Title: Uncharacterized protein (Aox1) in Cavia porcellus

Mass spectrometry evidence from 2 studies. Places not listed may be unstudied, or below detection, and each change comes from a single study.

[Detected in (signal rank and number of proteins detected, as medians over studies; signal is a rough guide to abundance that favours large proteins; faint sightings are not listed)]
• choroid | #800 of 6700 (1 study)
• cochlea | #520 of 1300 (1 study)
• sclera | #1400 of 6100 (1 study)
• retina | #1500 of 6600 (1 study)